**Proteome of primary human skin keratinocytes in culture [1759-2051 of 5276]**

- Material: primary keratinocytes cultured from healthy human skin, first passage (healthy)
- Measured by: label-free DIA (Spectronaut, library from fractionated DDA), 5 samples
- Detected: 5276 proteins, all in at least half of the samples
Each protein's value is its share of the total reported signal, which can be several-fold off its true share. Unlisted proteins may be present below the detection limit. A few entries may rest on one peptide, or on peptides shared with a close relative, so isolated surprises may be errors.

| Rank | Gene | Accession | Protein name | Share (ppm) | Found in |
| --- | --- | --- | --- | --- | --- |
| 1759 | TP53BP1 | Q12888 | TP53-binding protein 1 | 58 | 5/5 |
| 1760 | KRR1 | Q13601 | KRR1 small subunit processome component homolog | 58 | 5/5 |
| 1761 | MTX1 | Q13505 | Metaxin-1 | 58 | 5/5 |
| 1762 | MRPL38 | Q96DV4 | Large ribosomal subunit protein mL38 | 58 | 5/5 |
| 1763 | DNPH1 | O43598 | 5-hydroxymethyl-dUMP N-hydrolase | 57 | 5/5 |
| 1764 | CPNE1 | Q99829 | Copine-1 | 57 | 5/5 |
| 1765 | ADAM10 | O14672 | Disintegrin and metalloproteinase domain-containing protein 10 | 57 | 5/5 |
| 1766 | DYNC1LI1 | Q9Y6G9 | Cytoplasmic dynein 1 light intermediate chain 1 | 57 | 5/5 |
| 1767 | RAP1GDS1 | P52306 | Rap1 GTPase-GDP dissociation stimulator 1 | 57 | 5/5 |
| 1768 | TRIP10 | Q15642 | Cdc42-interacting protein 4 | 57 | 5/5 |
| 1769 | ZMPSTE24 | O75844 | CAAX prenyl protease 1 homolog | 57 | 5/5 |
| 1770 | MRPL40 | Q9NQ50 | Large ribosomal subunit protein mL40 | 57 | 5/5 |
| 1771 | RPF2 | Q9H7B2 | Ribosome production factor 2 homolog | 57 | 5/5 |
| 1772 | HIGD2A | Q9BW72 | HIG1 domain family member 2A, mitochondrial | 57 | 4/5 |
| 1773 | SRP14 | P37108 | Signal recognition particle 14 kDa protein | 57 | 5/5 |
| 1774 | MRPL18 | Q9H0U6 | Large ribosomal subunit protein uL18m | 57 | 5/5 |
| 1775 | PPP2CA | P67775 | Serine/threonine-protein phosphatase 2A catalytic subunit alpha isoform | 57 | 5/5 |
| 1776 | PRPF38A | Q8NAV1 | Pre-mRNA-splicing factor 38A | 57 | 5/5 |
| 1777 | SEC22B | O75396 | Vesicle-trafficking protein SEC22b | 57 | 5/5 |
| 1778 | APP | P05067 | Amyloid-beta precursor protein | 57 | 5/5 |
| 1779 | UGDH | O60701 | UDP-glucose 6-dehydrogenase | 57 | 5/5 |
| 1780 | PAIP1 | Q9H074 | Polyadenylate-binding protein-interacting protein 1 | 57 | 5/5 |
| 1781 | MRPL14 | Q6P1L8 | Large ribosomal subunit protein uL14m | 57 | 5/5 |
| 1782 | RTKN | Q9BST9 | Rhotekin | 56 | 5/5 |
| 1783 | EIF4E | P06730 | Eukaryotic translation initiation factor 4E | 56 | 5/5 |
| 1784 | DKC1 | O60832 | H/ACA ribonucleoprotein complex subunit DKC1 | 56 | 5/5 |
| 1785 | RMDN3 | Q96TC7 | Regulator of microtubule dynamics protein 3 | 56 | 5/5 |
| 1786 | UBE2Z | Q9H832 | Ubiquitin-conjugating enzyme E2 Z | 56 | 5/5 |
| 1787 | NDUFAF3 | Q9BU61 | NADH dehydrogenase [ubiquinone] 1 alpha subcomplex assembly factor 3 | 56 | 5/5 |
| 1788 | PON2 | Q15165 | Serum paraoxonase/arylesterase 2 | 56 | 5/5 |
| 1789 | SOX15 | O60248 | Transcription factor SOX-15 | 56 | 5/5 |
| 1790 | DRG1 | Q9Y295 | Developmentally-regulated GTP-binding protein 1 | 56 | 5/5 |
| 1791 | ATP6V1G1 | O75348 | V-type proton ATPase subunit G 1 | 56 | 5/5 |
| 1792 | TIMM8A | O60220 | Mitochondrial import inner membrane translocase subunit Tim8 A | 56 | 5/5 |
| 1793 | SAP18 | O00422 | Histone deacetylase complex subunit SAP18 | 56 | 5/5 |
| 1794 | UNC45A | Q9H3U1 | Protein unc-45 homolog A | 56 | 5/5 |
| 1795 | SEC14L2 | O76054 | SEC14-like protein 2 | 56 | 5/5 |
| 1796 | MAP7D1 | Q3KQU3 | MAP7 domain-containing protein 1 | 56 | 5/5 |
| 1797 | MALT1 | Q9UDY8 | Mucosa-associated lymphoid tissue lymphoma translocation protein 1 | 56 | 5/5 |
| 1798 | TRA2A | Q13595 | Transformer-2 protein homolog alpha | 56 | 5/5 |
| 1799 | DTD1 | Q8TEA8 | D-aminoacyl-tRNA deacylase 1 | 56 | 5/5 |
| 1800 | LCN2 | P80188 | Neutrophil gelatinase-associated lipocalin | 56 | 4/5 |
| 1801 | UBA3 | Q8TBC4 | NEDD8-activating enzyme E1 catalytic subunit | 56 | 5/5 |
| 1802 | TOP2B | Q02880 | DNA topoisomerase 2-beta | 56 | 5/5 |
| 1803 | NLN | Q9BYT8 | Neurolysin, mitochondrial | 56 | 5/5 |
| 1804 | SNAP29 | O95721 | Synaptosomal-associated protein 29 | 55 | 5/5 |
| 1805 | UAP1L1 | Q3KQV9 | UDP-N-acetylhexosamine pyrophosphorylase-like protein 1 | 55 | 5/5 |
| 1806 | MAPKAPK5 | Q8IW41 | MAP kinase-activated protein kinase 5 | 55 | 5/5 |
| 1807 | DDX47 | Q9H0S4 | Probable ATP-dependent RNA helicase DDX47 | 55 | 5/5 |
| 1808 | GHITM | Q9H3K2 | Growth hormone-inducible transmembrane protein | 55 | 5/5 |
| 1809 | IRF2BP2 | Q7Z5L9 | Interferon regulatory factor 2-binding protein 2 | 55 | 5/5 |
| 1810 | SH3PXD2A | Q5TCZ1 | SH3 and PX domain-containing protein 2A | 55 | 5/5 |
| 1811 | UBR4 | Q5T4S7 | E3 ubiquitin-protein ligase UBR4 | 55 | 5/5 |
| 1812 | ACAA2 | P42765 | 3-ketoacyl-CoA thiolase, mitochondrial | 55 | 5/5 |
| 1813 | PAPSS1 | O43252 | Bifunctional 3'-phosphoadenosine 5'-phosphosulfate synthase 1 | 55 | 5/5 |
| 1814 | DNAJA2 | O60884 | DnaJ homolog subfamily A member 2 | 55 | 5/5 |
| 1815 | UBA2 | Q9UBT2 | SUMO-activating enzyme subunit 2 | 55 | 5/5 |
| 1816 | SHC1 | P29353 | SHC-transforming protein 1 | 55 | 5/5 |
| 1817 | LSM8 | O95777 | U6 snRNA-associated Sm-like protein LSm8 | 55 | 5/5 |
| 1818 | MRPS28 | Q9Y2Q9 | Small ribosomal subunit protein bS1m | 55 | 5/5 |
| 1819 | NUP43 | Q8NFH3 | Nucleoporin Nup43 | 55 | 5/5 |
| 1820 | NCBP2 | P52298 | Nuclear cap-binding protein subunit 2 | 55 | 5/5 |
| 1821 | NUP107 | P57740 | Nuclear pore complex protein Nup107 | 55 | 5/5 |
| 1822 | SCO1 | O75880 | Protein SCO1 homolog, mitochondrial | 55 | 5/5 |
| 1823 | APOH | P02749 | Beta-2-glycoprotein 1 | 55 | 5/5 |
| 1824 | MRPS18B | Q9Y676 | Small ribosomal subunit protein mS40 | 55 | 5/5 |
| 1825 | SACM1L | Q9NTJ5 | Phosphatidylinositol-3-phosphatase SAC1 | 55 | 5/5 |
| 1826 | AK1 | P00568 | Adenylate kinase isoenzyme 1 | 55 | 5/5 |
| 1827 | GYG1 | P46976 | Glycogenin-1 | 55 | 5/5 |
| 1828 | RNF126 | Q9BV68 | E3 ubiquitin-protein ligase RNF126 | 55 | 5/5 |
| 1829 | TPR | P12270 | Nucleoprotein TPR | 55 | 5/5 |
| 1830 | ECI2 | O75521 | Enoyl-CoA delta isomerase 2 | 55 | 5/5 |
| 1831 | GRB2 | P62993 | Growth factor receptor-bound protein 2 | 55 | 5/5 |
| 1832 | OSTF1 | Q92882 | Osteoclast-stimulating factor 1 | 54 | 5/5 |
| 1833 | DNAJB6 | O75190 | DnaJ homolog subfamily B member 6 | 54 | 5/5 |
| 1834 | C6orf132 | Q5T0Z8 | Uncharacterized protein C6orf132 | 54 | 5/5 |
| 1835 | SMARCB1 | Q12824 | SWI/SNF-related matrix-associated actin-dependent regulator of chromatin subfamily B member 1 | 54 | 5/5 |
| 1836 | HMGN1 | P05114 | Non-histone chromosomal protein HMG-14 | 54 | 5/5 |
| 1837 | PTCD3 | Q96EY7 | Small ribosomal subunit protein mS39 | 54 | 5/5 |
| 1838 | LCLAT1 | Q6UWP7 | Lysocardiolipin acyltransferase 1 | 54 | 5/5 |
| 1839 | SRP54 | P61011 | Signal recognition particle subunit SRP54 | 54 | 5/5 |
| 1840 | SGTA | O43765 | Small glutamine-rich tetratricopeptide repeat-containing protein alpha | 54 | 5/5 |
| 1841 | GMPPA | Q96IJ6 | Mannose-1-phosphate guanylyltransferase regulatory subunit alpha | 54 | 5/5 |
| 1842 | GALC | P54803 | Galactocerebrosidase | 54 | 5/5 |
| 1843 | COX20 | Q5RI15 | Cytochrome c oxidase assembly protein COX20, mitochondrial | 54 | 5/5 |
| 1844 | RGPD4 | Q7Z3J3 | RanBP2-like and GRIP domain-containing protein 4 | 54 | 5/5 |
| 1845 | HUWE1 | Q7Z6Z7 | E3 ubiquitin-protein ligase HUWE1 | 54 | 5/5 |
| 1846 | ITPR1 | Q14643 | Inositol 1,4,5-trisphosphate-gated calcium channel ITPR1 | 54 | 5/5 |
| 1847 | RABAC1 | Q9UI14 | Prenylated Rab acceptor protein 1 | 54 | 4/5 |
| 1848 | MOB2 | Q70IA6 | MOB kinase activator 2 | 54 | 4/5 |
| 1849 | LSM6 | P62312 | U6 snRNA-associated Sm-like protein LSm6 | 54 | 5/5 |
| 1850 | AAK1 | Q2M2I8 | AP2-associated protein kinase 1 | 54 | 5/5 |
| 1851 | UBXN1 | Q04323 | UBX domain-containing protein 1 | 54 | 5/5 |
| 1852 | M6PR | P20645 | Cation-dependent mannose-6-phosphate receptor | 54 | 5/5 |
| 1853 | DNAJC9 | Q8WXX5 | DnaJ homolog subfamily C member 9 | 54 | 5/5 |
| 1854 | POLR1C | O15160 | DNA-directed RNA polymerases I and III subunit RPAC1 | 54 | 5/5 |
| 1855 | A0A096LPI6 | A0A096LPI6 |  | 54 | 5/5 |
| 1856 | MRPS16 | Q9Y3D3 | Small ribosomal subunit protein bS16m | 54 | 5/5 |
| 1857 | APOC4-APOC2 | K7ER74 | Apolipoprotein C-II | 54 | 3/5 |
| 1858 | GNL3 | Q9BVP2 | Guanine nucleotide-binding protein-like 3 | 54 | 5/5 |
| 1859 | LUZP1 | Q86V48 | Leucine zipper protein 1 | 53 | 5/5 |
| 1860 | KRT17 | K7ELP7 |  | 53 | 3/5 |
| 1861 | EVPL | Q92817 | Envoplakin | 53 | 5/5 |
| 1862 | RAB9A | P51151 | Ras-related protein Rab-9A | 53 | 5/5 |
| 1863 | HSPA4L | O95757 | Heat shock 70 kDa protein 4L | 53 | 5/5 |
| 1864 | IWS1 | Q96ST2 | Protein IWS1 homolog | 53 | 5/5 |
| 1865 | ZC3H15 | Q8WU90 | Zinc finger CCCH domain-containing protein 15 | 53 | 5/5 |
| 1866 | SLC20A2 | Q08357 | Sodium-dependent phosphate transporter 2 | 53 | 5/5 |
| 1867 | CILK1 | Q9UPZ9 | Serine/threonine-protein kinase ICK | 53 | 5/5 |
| 1868 | YIPF5 | Q969M3 | Protein YIPF5 | 53 | 5/5 |
| 1869 | GGH | Q92820 | Gamma-glutamyl hydrolase | 53 | 5/5 |
| 1870 | ATP2C1 | P98194 | Calcium-transporting ATPase type 2C member 1 | 53 | 5/5 |
| 1871 | CLINT1 | Q14677 | Clathrin interactor 1 | 53 | 5/5 |
| 1872 | NDUFS3 | O75489 | NADH dehydrogenase [ubiquinone] iron-sulfur protein 3, mitochondrial | 53 | 5/5 |
| 1873 | LEMD2 | Q8NC56 | LEM domain-containing protein 2 | 53 | 5/5 |
| 1874 | GLG1 | Q92896 | Golgi apparatus protein 1 | 53 | 5/5 |
| 1875 | CIAPIN1 | Q6FI81 | Anamorsin | 53 | 5/5 |
| 1876 | SYNE3 | Q6ZMZ3 | Nesprin-3 | 53 | 5/5 |
| 1877 | MICOS13 | Q5XKP0 | MICOS complex subunit MIC13 | 53 | 3/5 |
| 1878 | EIF2B5 | Q13144 | Translation initiation factor eIF2B subunit epsilon | 53 | 5/5 |
| 1879 | HSD17B7 | P56937 | 3-keto-steroid reductase/17-beta-hydroxysteroid dehydrogenase 7 | 53 | 5/5 |
| 1880 | EXOSC1 | Q9Y3B2 | Exosome complex component CSL4 | 53 | 5/5 |
| 1881 | TJP2 | Q9UDY2 | Tight junction protein 2 | 53 | 5/5 |
| 1882 | BZW2 | Q9Y6E2 | eIF5-mimic protein 1 | 53 | 5/5 |
| 1883 | COPG2 | Q9UBF2 | Coatomer subunit gamma-2 | 53 | 5/5 |
| 1884 | PPFIBP1 | Q86W92 | Liprin-beta-1 | 53 | 5/5 |
| 1885 | NAA50 | Q9GZZ1 | N-alpha-acetyltransferase 50 | 53 | 5/5 |
| 1886 | DDX19A | Q9NUU7 | ATP-dependent RNA helicase DDX19A | 53 | 5/5 |
| 1887 | RBM3 | P98179 | RNA-binding protein 3 | 53 | 4/5 |
| 1888 | PES1 | O00541 | Pescadillo homolog | 53 | 5/5 |
| 1889 | H3-3A | P84243 | Histone H3.3 | 52 | 4/5 |
| 1890 | MCM2 | P49736 | DNA replication licensing factor MCM2 | 52 | 5/5 |
| 1891 | TAP1 | Q03518 | Antigen peptide transporter 1 | 52 | 5/5 |
| 1892 | RDH14 | Q9HBH5 | Retinol dehydrogenase 14 | 52 | 5/5 |
| 1893 | CCAR1 | Q8IX12 | Cell division cycle and apoptosis regulator protein 1 | 52 | 5/5 |
| 1894 | EMC7 | Q9NPA0 | Endoplasmic reticulum membrane protein complex subunit 7 | 52 | 5/5 |
| 1895 | SPINT2 | O43291 | Kunitz-type protease inhibitor 2 | 52 | 5/5 |
| 1896 | VRK1 | Q99986 | Serine/threonine-protein kinase VRK1 | 52 | 5/5 |
| 1897 | PEX14 | O75381 | Peroxisomal membrane protein PEX14 | 52 | 5/5 |
| 1898 | HTRA2 | O43464 | Serine protease HTRA2, mitochondrial | 52 | 5/5 |
| 1899 | CDC5L | Q99459 | Cell division cycle 5-like protein | 52 | 5/5 |
| 1900 | XPO1 | O14980 | Exportin-1 | 52 | 5/5 |
| 1901 | GALNT2 | Q10471 | Polypeptide N-acetylgalactosaminyltransferase 2 | 52 | 5/5 |
| 1902 | NCEH1 | Q6PIU2 | Neutral cholesterol ester hydrolase 1 | 52 | 5/5 |
| 1903 | GPAA1 | O43292 | GPI-anchor transamidase component GPAA1 | 52 | 4/5 |
| 1904 | MCFD2 | Q8NI22 | Multiple coagulation factor deficiency protein 2 | 52 | 5/5 |
| 1905 | JUNB | P17275 | Transcription factor JunB | 52 | 5/5 |
| 1906 | SAMD9 | Q5K651 | Sterile alpha motif domain-containing protein 9 | 52 | 4/5 |
| 1907 | COL7A1 | Q02388 | Collagen alpha-1(VII) chain | 52 | 5/5 |
| 1908 | CTBP2 | P56545 | C-terminal-binding protein 2 | 52 | 5/5 |
| 1909 | GPD2 | P43304 | Glycerol-3-phosphate dehydrogenase, mitochondrial | 52 | 5/5 |
| 1910 | RSU1 | Q15404 | Ras suppressor protein 1 | 52 | 5/5 |
| 1911 | MRPS6 | P82932 | Small ribosomal subunit protein bS6m | 52 | 5/5 |
| 1912 | SLTM | Q9NWH9 | SAFB-like transcription modulator | 52 | 5/5 |
| 1913 | CDIPT | O14735 | CDP-diacylglycerol--inositol 3-phosphatidyltransferase | 52 | 5/5 |
| 1914 | ECPAS | Q5VYK3 | Proteasome adapter and scaffold protein ECM29 | 52 | 5/5 |
| 1915 | KCTD12 | Q96CX2 | BTB/POZ domain-containing protein KCTD12 | 52 | 5/5 |
| 1916 | PACSIN2 | Q9UNF0 | Protein kinase C and casein kinase substrate in neurons protein 2 | 52 | 5/5 |
| 1917 | GBF1 | Q92538 | Golgi-specific brefeldin A-resistance guanine nucleotide exchange factor 1 | 52 | 5/5 |
| 1918 | MYG1 | Q9HB07 | MYG1 exonuclease | 52 | 5/5 |
| 1919 | SMAP | O00193 | Small acidic protein | 52 | 5/5 |
| 1920 | MARCKSL1 | P49006 | MARCKS-related protein | 52 | 5/5 |
| 1921 | NUCKS1 | Q9H1E3 | Nuclear ubiquitous casein and cyclin-dependent kinase substrate 1 | 52 | 5/5 |
| 1922 | PTBP3 | O95758 | Polypyrimidine tract-binding protein 3 | 52 | 5/5 |
| 1923 | RBM10 | P98175 | RNA-binding protein 10 | 51 | 5/5 |
| 1924 | HACD2 | Q6Y1H2 | Very-long-chain (3R)-3-hydroxyacyl-CoA dehydratase 2 | 51 | 5/5 |
| 1925 | MRPL19 | P49406 | Large ribosomal subunit protein bL19m | 51 | 5/5 |
| 1926 | IGFBP7 | Q16270 | Insulin-like growth factor-binding protein 7 | 51 | 5/5 |
| 1927 | POP1 | Q99575 | Ribonucleases P/MRP protein subunit POP1 | 51 | 5/5 |
| 1928 | SON | P18583 | Protein SON | 51 | 5/5 |
| 1929 | DPP3 | Q9NY33 | Dipeptidyl peptidase 3 | 51 | 5/5 |
| 1930 | LUC7L | Q9NQ29 | Putative RNA-binding protein Luc7-like 1 | 51 | 5/5 |
| 1931 | SIGMAR1 | Q99720 | Sigma non-opioid intracellular receptor 1 | 51 | 5/5 |
| 1932 | ADPRS | Q9NX46 | ADP-ribosylhydrolase ARH3 | 51 | 5/5 |
| 1933 | GOT1 | P17174 | Aspartate aminotransferase, cytoplasmic | 51 | 5/5 |
| 1934 | NPC1 | O15118 | NPC intracellular cholesterol transporter 1 | 51 | 5/5 |
| 1935 | UGGT2 | Q9NYU1 | UDP-glucose:glycoprotein glucosyltransferase 2 | 51 | 5/5 |
| 1936 | CA2 | P00918 | Carbonic anhydrase 2 | 51 | 5/5 |
| 1937 | MAT2B | Q9NZL9 | Methionine adenosyltransferase 2 subunit beta | 51 | 5/5 |
| 1938 | MYO18A | Q92614 | Unconventional myosin-XVIIIa | 51 | 5/5 |
| 1939 | BCL2L1 | Q07817 | Bcl-2-like protein 1 | 51 | 5/5 |
| 1940 | NOP16 | Q9Y3C1 | Nucleolar protein 16 | 51 | 5/5 |
| 1941 | TMX2 | Q9Y320 | Thioredoxin-related transmembrane protein 2 | 51 | 5/5 |
| 1942 | PPIE | Q9UNP9 | Peptidyl-prolyl cis-trans isomerase E | 51 | 5/5 |
| 1943 | AHCYL2 | Q96HN2 | Adenosylhomocysteinase 3 | 50 | 5/5 |
| 1944 | PSMD12 | O00232 | 26S proteasome non-ATPase regulatory subunit 12 | 50 | 5/5 |
| 1945 | MRPS27 | Q92552 | Small ribosomal subunit protein mS27 | 50 | 5/5 |
| 1946 | VPS4B | O75351 | Vacuolar protein sorting-associated protein 4B | 50 | 5/5 |
| 1947 | RRAS2 | P62070 | Ras-related protein R-Ras2 | 50 | 5/5 |
| 1948 | TXNDC12 | O95881 | Thioredoxin domain-containing protein 12 | 50 | 5/5 |
| 1949 | MAVS | Q7Z434 | Mitochondrial antiviral-signaling protein | 50 | 5/5 |
| 1950 | NUP35 | Q8NFH5 | Nucleoporin NUP35 | 50 | 5/5 |
| 1951 | CEBPB | P17676 | CCAAT/enhancer-binding protein beta | 50 | 5/5 |
| 1952 | SRP19 | P09132 | Signal recognition particle 19 kDa protein | 50 | 5/5 |
| 1953 | USP7 | Q93009 | Ubiquitin carboxyl-terminal hydrolase 7 | 50 | 5/5 |
| 1954 | TPP1 | O14773 | Tripeptidyl-peptidase 1 | 50 | 5/5 |
| 1955 | MFSD10 | Q14728 | Major facilitator superfamily domain-containing protein 10 | 50 | 4/5 |
| 1956 | MRPL9 | Q9BYD2 | Large ribosomal subunit protein bL9m | 50 | 5/5 |
| 1957 | YIPF4 | Q9BSR8 | Protein YIPF4 | 50 | 5/5 |
| 1958 | SNRPB2 | P08579 | U2 small nuclear ribonucleoprotein B'' | 50 | 5/5 |
| 1959 | PREP | P48147 | Prolyl endopeptidase | 50 | 5/5 |
| 1960 | PTTG1IP | P53801 | Pituitary tumor-transforming gene 1 protein-interacting protein | 50 | 5/5 |
| 1961 | WDR36 | Q8NI36 | WD repeat-containing protein 36 | 50 | 5/5 |
| 1962 | ATP6V1E1 | P36543 | V-type proton ATPase subunit E 1 | 50 | 5/5 |
| 1963 | CLTA | P09496 | Clathrin light chain A | 50 | 5/5 |
| 1964 | MAPK3 | P27361 | Mitogen-activated protein kinase 3 | 50 | 5/5 |
| 1965 | PSMD9 | O00233 | 26S proteasome non-ATPase regulatory subunit 9 | 50 | 5/5 |
| 1966 | RPA3 | P35244 | Replication protein A 14 kDa subunit | 50 | 5/5 |
| 1967 | CHERP | Q8IWX8 | Calcium homeostasis endoplasmic reticulum protein | 50 | 5/5 |
| 1968 | HEXA | P06865 | Beta-hexosaminidase subunit alpha | 50 | 5/5 |
| 1969 | TFAP2A | P05549 | Transcription factor AP-2-alpha | 50 | 5/5 |
| 1970 | SNW1 | Q13573 | SNW domain-containing protein 1 | 50 | 5/5 |
| 1971 | SLMAP | Q14BN4 | Sarcolemmal membrane-associated protein | 49 | 5/5 |
| 1972 | BACC1 | Q8IXM2 | BPTF-associated chromatin complex component 1 | 49 | 5/5 |
| 1973 | EIF1B | O60739 | Eukaryotic translation initiation factor 1b | 49 | 5/5 |
| 1974 | MYO5A | Q9Y4I1 | Unconventional myosin-Va | 49 | 5/5 |
| 1975 | RCN1 | Q15293 | Reticulocalbin-1 | 49 | 5/5 |
| 1976 | UBE2A | P49459 | Ubiquitin-conjugating enzyme E2 A | 49 | 4/5 |
| 1977 | EMC3 | Q9P0I2 | ER membrane protein complex subunit 3 | 49 | 5/5 |
| 1978 | PTGFRN | Q9P2B2 | Prostaglandin F2 receptor negative regulator | 49 | 5/5 |
| 1979 | SUPT6H | Q7KZ85 | Transcription elongation factor SPT6 | 49 | 5/5 |
| 1980 | EIF4A2 | Q14240 | Eukaryotic initiation factor 4A-II | 49 | 5/5 |
| 1981 | SAE1 | Q9UBE0 | SUMO-activating enzyme subunit 1 | 49 | 5/5 |
| 1982 | CSTF3 | Q12996 | Cleavage stimulation factor subunit 3 | 49 | 5/5 |
| 1983 | MGAT2 | Q10469 | Alpha-1,6-mannosyl-glycoprotein 2-beta-N-acetylglucosaminyltransferase | 49 | 5/5 |
| 1984 | RFT1 | Q96AA3 | Man(5)GlcNAc(2)-PP-dolichol translocation protein RFT1 | 49 | 5/5 |
| 1985 | EFL1 | Q7Z2Z2 | Elongation factor-like GTPase 1 | 49 | 5/5 |
| 1986 | H2BC26 | Q8N257 | Histone H2B type 3-B | 49 | 4/5 |
| 1987 | ABCD3 | P28288 | ATP-binding cassette sub-family D member 3 | 49 | 5/5 |
| 1988 | GNAQ | P50148 | Guanine nucleotide-binding protein G(q) subunit alpha | 49 | 5/5 |
| 1989 | SPATS2 | Q86XZ4 | Spermatogenesis-associated serine-rich protein 2 | 49 | 5/5 |
| 1990 | NDUFA2 | O43678 | NADH dehydrogenase [ubiquinone] 1 alpha subcomplex subunit 2 | 49 | 5/5 |
| 1991 | MRPL15 | Q9P015 | Large ribosomal subunit protein uL15m | 49 | 5/5 |
| 1992 | TXNRD1 | Q16881 | Thioredoxin reductase 1, cytoplasmic | 49 | 5/5 |
| 1993 | MED1 | Q15648 | Mediator of RNA polymerase II transcription subunit 1 | 49 | 5/5 |
| 1994 | SNX3 | O60493 | Sorting nexin-3 | 49 | 5/5 |
| 1995 | MRPL39 | Q9NYK5 | Large ribosomal subunit protein mL39 | 49 | 5/5 |
| 1996 | FLOT2 | Q14254 | Flotillin-2 | 49 | 5/5 |
| 1997 | NOL6 | Q9H6R4 | Nucleolar protein 6 | 49 | 5/5 |
| 1998 | SMS | P52788 | Spermine synthase | 49 | 5/5 |
| 1999 | SPRR2E | P22531 | Small proline-rich protein 2E | 49 | 4/5 |
| 2000 | GOSR2 | O14653 | Golgi SNAP receptor complex member 2 | 49 | 5/5 |
| 2001 | G3BP2 | Q9UN86 | Ras GTPase-activating protein-binding protein 2 | 49 | 5/5 |
| 2002 | SLC30A1 | Q9Y6M5 | Proton-coupled zinc antiporter SLC30A1 | 49 | 5/5 |
| 2003 | TLN2 | Q9Y4G6 | Talin-2 | 49 | 5/5 |
| 2004 | BOP1 | Q14137 | Ribosome biogenesis protein BOP1 | 49 | 5/5 |
| 2005 | MTA1 | Q13330 | Metastasis-associated protein MTA1 | 49 | 5/5 |
| 2006 | SH3GLB1 | Q9Y371 | Endophilin-B1 | 48 | 5/5 |
| 2007 | MLF2 | Q15773 | Myeloid leukemia factor 2 | 48 | 5/5 |
| 2008 | CYP4F11 | Q9HBI6 | Cytochrome P450 4F11 | 48 | 4/5 |
| 2009 | NOTCH1 | P46531 | Neurogenic locus notch homolog protein 1 | 48 | 5/5 |
| 2010 | ROCK2 | O75116 | Rho-associated protein kinase 2 | 48 | 5/5 |
| 2011 | ACACA | Q13085 | Acetyl-CoA carboxylase 1 | 48 | 5/5 |
| 2012 | SBDS | Q9Y3A5 | Ribosome maturation protein SBDS | 48 | 5/5 |
| 2013 | MYBBP1A | Q9BQG0 | Myb-binding protein 1A | 48 | 5/5 |
| 2014 | LARP4B | Q92615 | La-related protein 4B | 48 | 5/5 |
| 2015 | TMEM214 | Q6NUQ4 | Transmembrane protein 214 | 48 | 5/5 |
| 2016 | DNAJA1 | P31689 | DnaJ homolog subfamily A member 1 | 48 | 5/5 |
| 2017 | PICALM | Q13492 | Phosphatidylinositol-binding clathrin assembly protein | 48 | 5/5 |
| 2018 | APOOL | Q6UXV4 | MICOS complex subunit MIC27 | 48 | 5/5 |
| 2019 | NDUFS6 | O75380 | NADH dehydrogenase [ubiquinone] iron-sulfur protein 6, mitochondrial | 48 | 5/5 |
| 2020 | PAF1 | Q8N7H5 | RNA polymerase II-associated factor 1 homolog | 48 | 5/5 |
| 2021 | TXLNA | P40222 | Alpha-taxilin | 48 | 5/5 |
| 2022 | DARS2 | Q6PI48 | Aspartate--tRNA ligase, mitochondrial | 48 | 5/5 |
| 2023 | SLC12A4 | Q9UP95 | Solute carrier family 12 member 4 | 48 | 5/5 |
| 2024 | YME1L1 | Q96TA2 | ATP-dependent zinc metalloprotease YME1L1 | 48 | 5/5 |
| 2025 | MRPL24 | Q96A35 | Large ribosomal subunit protein uL24m | 48 | 5/5 |
| 2026 | UTP14A | Q9BVJ6 | U3 small nucleolar RNA-associated protein 14 homolog A | 48 | 5/5 |
| 2027 | MRPS9 | P82933 | Small ribosomal subunit protein uS9m | 48 | 5/5 |
| 2028 | NRDC | O43847 | Nardilysin | 48 | 5/5 |
| 2029 | CYB5A | P00167 | Cytochrome b5 | 48 | 5/5 |
| 2030 | RAB38 | P57729 | Ras-related protein Rab-38 | 48 | 5/5 |
| 2031 | DNAJC19 | Q96DA6 | Mitochondrial import inner membrane translocase subunit TIM14 | 48 | 5/5 |
| 2032 | RBMS1 | P29558 | RNA-binding motif, single-stranded-interacting protein 1 | 48 | 5/5 |
| 2033 | ARFGAP2 | Q8N6H7 | ADP-ribosylation factor GTPase-activating protein 2 | 48 | 5/5 |
| 2034 | GMFG | O60234 | Glia maturation factor gamma | 48 | 5/5 |
| 2035 | EEF1A2 | Q05639 | Elongation factor 1-alpha 2 | 48 | 5/5 |
| 2036 | TMEM167A | Q8TBQ9 | Protein kish-A | 48 | 4/5 |
| 2037 | QDPR | P09417 | Dihydropteridine reductase | 48 | 5/5 |
| 2038 | DCTN6 | O00399 | Dynactin subunit 6 | 48 | 4/5 |
| 2039 | DCTPP1 | Q9H773 | dCTP pyrophosphatase 1 | 48 | 5/5 |
| 2040 | CDH1 | P12830 | Cadherin-1 | 48 | 5/5 |
| 2041 | LIN7C | Q9NUP9 | Protein lin-7 homolog C | 48 | 5/5 |
| 2042 | PPIL1 | Q9Y3C6 | Peptidyl-prolyl cis-trans isomerase-like 1 | 48 | 5/5 |
| 2043 | GSDME | O60443 | Gasdermin-E | 48 | 5/5 |
| 2044 | IMPA1 | P29218 | Inositol monophosphatase 1 | 47 | 5/5 |
| 2045 | SNAPIN | O95295 | SNARE-associated protein Snapin | 47 | 5/5 |
| 2046 | TRIM23 | P36406 | E3 ubiquitin-protein ligase TRIM23 | 47 | 5/5 |
| 2047 | ABCF1 | Q8NE71 | ATP-binding cassette sub-family F member 1 | 47 | 5/5 |
| 2048 | PDE4DIP | Q5VU43 | Myomegalin | 47 | 5/5 |
| 2049 | FN1 | P02751 | Fibronectin | 47 | 5/5 |
| 2050 | DHX37 | Q8IY37 | Probable ATP-dependent RNA helicase DHX37 | 47 | 4/5 |
| 2051 | HGS | O14964 | Hepatocyte growth factor-regulated tyrosine kinase substrate | 47 | 5/5 |